# Bcl-2-like protein 13 (Bcl2l13), Mus musculus [P59017] (entries 1 to 193 of 387)

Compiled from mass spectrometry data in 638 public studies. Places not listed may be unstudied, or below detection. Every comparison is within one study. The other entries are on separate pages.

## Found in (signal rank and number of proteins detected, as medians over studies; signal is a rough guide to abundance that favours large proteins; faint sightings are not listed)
heart infarct border zone  #440 of 2900 (1 study)
right ventricle  #570 of 4800 (4 studies, 480 to 670)
lens  #480 of 3100 (2 studies, 340 to 620)
left ventricle  #660 of 4700 (6 studies, 430 to 1000)
spinal cord stem cell cultures  #680 of 4900 (1 study)
brown adipose tissue  #620 of 3800 (12 studies, middle half 450 to 760)
heart  #600 of 3400 (35 studies, middle half 520 to 800)
adipose tissue  #840 of 6500 (1 study)
MIN6 cells  #960 of 8300 (1 study)
skeletal muscle fibers  #460 of 1800 (1 study)
orthotopic ovarian tumor  #330 of 930 (1 study)
kidney tubules  #890 of 6100 (2 studies, 730 to 1000)
spinal cord macrophages  #1100 of 8400 (1 study)
blood myeloid cells  #950 of 6000 (1 study)
soleus muscle  #800 of 4200 (7 studies, 760 to 1100)
gonadal white adipocytes  #1100 of 7600 (1 study)
heart left ventricle  #680 of 2900 (7 studies, 370 to 1200)
gonadal adipose tissue  #1000 of 6400 (1 study)
peritoneal mast cells  #920 of 4700 (1 study)
right atrium  #1000 of 5500 (2 studies, 810 to 1200)
hepatocytes  #1000 of 5300 (4 studies, 600 to 3300)
left atrium  #1000 of 5300 (2 studies, 700 to 1400)
KP-1 cells  #880 of 3600 (1 study)
hepatoma cells  #1400 of 8600 (1 study)
muscle  #900 of 3500 (2 studies, 790 to 1000)
cornea  #500 of 1000 (2 studies, 470 to 520)
rectus femoris muscle  #810 of 2700 (1 study)
colon epithelium (Mus musculus with Citrobacter rodentium)  #1300 of 6300 (1 study)
mast cells  #1300 of 6600 (1 study)
cardiomyocytes  #680 of 1800 (3 studies, 430 to 760)
hematopoietic stem cells  #1200 of 5100 (2 studies, 810 to 1500)
KPK cells  #1000 of 3700 (1 study)
astrocytes  #1400 of 6800 (2 studies, 950 to 1900)
subcutaneous white adipose tissue  #1400 of 6100 (3 studies, 1300 to 1600)
reticulocytes  #790 of 1900 (1 study)
mini-oocytes  #1400 of 6000 (1 study)
epididymal white adipose tissue  #1300 of 4800 (5 studies, 980 to 1500)
spinal cord neural stem cells  #1400 of 5400 (1 study)
diaphragm  #1500 of 6100 (1 study)
somites  #1700 of 7500 (1 study)
nucleus accumbens  #1400 of 5400 (1 study)
cortical cultures (Mus musculus with Human alphaherpesvirus 1)  #1200 of 4100 (1 study)
skeletal muscle  #1100 of 3500 (14 studies, middle half 900 to 1500)
preCFU-E bone marrow progenitors  #1300 of 4400 (1 study)
spleen  #1700 of 7000 (10 studies, middle half 1400 to 2500)
cortical cultures  #1300 of 4200 (1 study)
gastric epithelial cells  #1300 of 4400 (1 study)
cardiac outflow tract  #1600 of 6200 (1 study)
anterior presomitic mesoderm  #1800 of 7500 (1 study)
C2C12 myotubes  #1200 of 3600 (3 studies, 570 to 1500)
brain endothelial cells  #1400 of 4300 (5 studies, 740 to 4000)
extensor digitorum longus muscle  #1200 of 3400 (2 studies, 910 to 1500)
glomerulus  #1600 of 6100 (3 studies, 1400 to 2200)
back skin  #1300 of 3600 (1 study)
cerebellum  #1600 of 5700 (8 studies, middle half 1400 to 1900)
gastrocnemius muscle  #1200 of 3400 (5 studies, 760 to 2300)
AML cells  #1600 of 5600 (1 study)
Neuro-2a cells  #1500 of 5200 (4 studies, 1100 to 2000)
posterior presomitic mesoderm  #1900 of 7400 (1 study)
intestinal epithelial cells  #1900 of 7300 (1 study)
mixed forebrain culture  #1300 of 3300 (1 study)
triceps brachii muscle  #990 of 2000 (1 study)
cultured hippocampal neurons  #1500 of 4400 (1 study)
neural stem cells  #1300 of 3600 (4 studies, 820 to 2100)
cortical neurons  #1700 of 5800 (6 studies, 1200 to 4000)
primary hepatocytes  #1600 of 4900 (2 studies, 1300 to 1900)
liver  #1600 of 4900 (82 studies, middle half 1300 to 2000)
cortical neurons (Mus musculus with West Nile virus)  #1600 of 4800 (1 study)
quadriceps muscle  #1300 of 3100 (3 studies, 1100 to 2200)
muscle-tendon junction  #1400 of 3400 (1 study)
J774A.1 cells  #1800 of 5900 (1 study)
subcutaneous adipose tissue  #1800 of 6200 (2 studies, 1300 to 2300)
paw skin  #1900 of 6900 (2 studies, 1400 to 2500)
colon epithelial cells  #1600 of 4700 (5 studies, 1300 to 2800)
pancreatic islets  #1800 of 5900 (5 studies, 1300 to 2700)
Hoxb8-FL cells  #1200 of 2600 (1 study)
embryonic cerebral cortex  #1900 of 6200 (2 studies, 1500 to 2200)
pancreatic epithelial cells  #1700 of 5400 (1 study)
visceral adipose tissue  #1900 of 6300 (2 studies, 1300 to 2500)
marginal zone B cells  #1700 of 4900 (1 study)
splenic marginal zone B cells  #1700 of 4900 (1 study)
splenic red pulp macrophages  #2000 of 6400 (1 study)
Hepa 1-6 cells  #1900 of 6100 (2 studies, 1800 to 2100)
flexor digitorum brevis muscle  #1000 of 1700 (1 study)
hippocampal neurons  #2100 of 7300 (2 studies, 2000 to 2200)
immortalized bone marrow-derived macrophages  #2000 of 6300 (1 study)
morula  #1600 of 4300 (2 studies, 1500 to 1700)
kidney  #1800 of 5100 (25 studies, middle half 1500 to 2400)
pancreatic cancer cells  #2100 of 7100 (1 study)
retina  #1700 of 4500 (11 studies, middle half 1300 to 2000)
B cells  #2000 of 6000 (3 studies, 1900 to 3100)
dorsal root ganglion  #2200 of 7900 (3 studies, 1800 to 2400)
Pfa1 cells  #1600 of 4100 (1 study)
primary myoblasts  #1600 of 4100 (1 study)
tibialis anterior muscle  #1300 of 2400 (2 studies, 1200 to 1300)
LSK hematopoietic stem and progenitor cells  #1000 of 1500 (1 study)
blastocyst  #1600 of 4200 (3 studies, 1200 to 2100)
LM3 cells  #1900 of 5800 (1 study)
muscle stem cells  #2000 of 5900 (2 studies, 1100 to 2900)
preMegE bone marrow progenitors  #1700 of 4200 (1 study)
tendon  #1600 of 3600 (1 study)
cerebral cortex  #2000 of 5600 (12 studies, middle half 1800 to 2600)
cortex  #2000 of 5400 (2 studies, 1900 to 2000)
retinal progenitor cells  #1800 of 4700 (1 study)
bone marrow-derived dendritic cells  #1500 of 3200 (1 study)
fetal liver HSPCs  #1600 of 3800 (1 study)
thalamus  #2500 of 8800 (1 study)
neuroblastoma tumor  #2500 of 8200 (2 studies, 1800 to 3100)
NCU10K cells  #1600 of 3600 (1 study)
lung adenocarcinoma cells  #2000 of 5500 (1 study)
3T3-L1 adipocytes  #1500 of 3000 (1 study)
Paneth cells (Mus musculus with Salmonella enterica)  #1800 of 4600 (1 study)
B16 cells  #2000 of 5600 (1 study)
brain  #2000 of 5500 (36 studies, middle half 1600 to 2600)
fibroblasts  #2200 of 6400 (2 studies, 1600 to 2800)
blood progenitor cells  #2500 of 8300 (1 study)
lens fiber cells  #1300 of 2300 (1 study)
hypothalamus  #2200 of 6200 (6 studies, 780 to 2700)
striatum  #2000 of 5400 (8 studies, middle half 1200 to 2600)
microglia  #2200 of 6100 (8 studies, middle half 2000 to 2400)
skin  #2100 of 5500 (2 studies, 1700 to 2400)
hippocampus  #1900 of 4700 (34 studies, middle half 1500 to 2200)
2-cell embryo  #1300 of 2200 (1 study)
intestine  #2500 of 7600 (3 studies, 2100 to 3500)
Paneth cells  #1900 of 4600 (1 study)
thymus  #2500 of 7800 (3 studies, 1100 to 2900)
corpus callosum  #2000 of 5100 (2 studies, 1900 to 2200)
olfactory bulb  #1700 of 3600 (3 studies, 1300 to 2400)
hematopoietic progenitor cells  #2300 of 6600 (1 study)
AML12 cells  #1800 of 4100 (3 studies, 730 to 2000)
activated B cells  #2500 of 7800 (2 studies, 2400 to 2700)
stomach  #2500 of 7700 (3 studies, 1900 to 3100)
EpH4 cells  #1200 of 1800 (1 study)
dentate gyrus granule cell layer  #1800 of 3700 (1 study)
oocytes  #1800 of 3700 (3 studies, 1000 to 1800)
naive CD8+ T cells  #2000 of 4700 (2 studies, 1900 to 2100)
cecum  #1900 of 4200 (1 study)
liver-recruited macrophages  #2000 of 4600 (1 study)
BMA3.1A7 cells  #2200 of 5500 (1 study)
leukemia stem cells  #2300 of 6100 (2 studies, 2200 to 2400)
bone marrow pro/pre-B cells  #1900 of 4200 (1 study)
head  #2300 of 5800 (1 study)
granulosa cells  #1700 of 3200 (1 study)
glomerular endothelial cells  #1900 of 4000 (1 study)
skin fibroblasts  #2200 of 5400 (1 study)
CD4+ T cells  #2500 of 7100 (7 studies, 1300 to 3700)
GT1-7 cells  #1800 of 3700 (1 study)
spleen B cells  #2300 of 5900 (2 studies, 2000 to 2600)
frontal cortex  #2200 of 5400 (2 studies, 2100 to 2400)
cortico-hippocampal neurons  #1900 of 3800 (1 study)
mIMCD-3 cells  #2200 of 5100 (2 studies, 1900 to 2500)
full-grown oocytes  #1900 of 3800 (2 studies, 1700 to 2100)
bone marrow  #2100 of 4400 (4 studies, 1200 to 2600)
peritoneal macrophages  #2600 of 6800 (1 study)
lung tumor  #2200 of 5000 (2 studies, 1800 to 2600)
cortical GFP-negative cells  #2200 of 4700 (1 study)
cerebral microvessels  #1500 of 2300 (1 study)
MutuDC cells  #2600 of 6400 (1 study)
oocytes and preimplantation embryos  #1600 of 2600 (1 study)
iKras PDAC cells  #2300 of 5100 (1 study)
Hoxb8-derived neutrophils  #2000 of 3900 (1 study)
mesangial cells  #1900 of 3500 (1 study)
embryo  #2400 of 5400 (2 studies, 1900 to 2900)
aorta  #2100 of 4200 (2 studies)
tenocytes  #2600 of 6200 (1 study)
femur  #2600 of 6200 (1 study)
T cells  #2600 of 6100 (3 studies, 1900 to 3100)
muscle satellite cells  #1700 of 2700 (1 study)
Y1 cells  #1900 of 3400 (1 study)
MH22a cells  #2600 of 6300 (1 study)
bEnd.3 cells  #2400 of 5300 (2 studies, 2300 to 2500)
reprogrammed hepatocytes  #2000 of 3800 (1 study)
B16-F10 cells  #2800 of 7400 (1 study)
podocytes  #2500 of 5500 (2 studies, 2200 to 2700)
pancreas  #2900 of 7400 (2 studies)
bone marrow neutrophils  #2100 of 3800 (2 studies, 1700 to 2500)
macrophages  #2500 of 5500 (2 studies, 2200 to 2700)
ovary  #2800 of 6900 (2 studies, 2500 to 3100)
pre-B cells  #1900 of 3000 (2 studies, 1800 to 1900)
lineage-negative bone marrow cells  #2100 of 4000 (1 study)
liver endothelial cells  #2200 of 4100 (1 study)
inhibitory forebrain neurons  #2100 of 3800 (1 study)
embryonic fibroblasts  #2700 of 6400 (19 studies, middle half 2200 to 3200)
bone marrow monocytes  #2200 of 4100 (1 study)
naive CD4+ T cells  #2100 of 3800 (3 studies, 1700 to 2400)
natural killer cells  #2300 of 4600 (2 studies, 2200 to 2400)
forearm bone  #2800 of 6400 (1 study)
pericytes  #2500 of 5000 (1 study)
neural retina  #2800 of 6200 (2 studies, 2400 to 3100)
peritoneal exudate cells  #2400 of 4700 (1 study)
Th17 cells  #2000 of 3100 (1 study)
Pfa1 embryonic fibroblasts  #1800 of 2800 (1 study)
circle of Willis  #2200 of 4000 (1 study)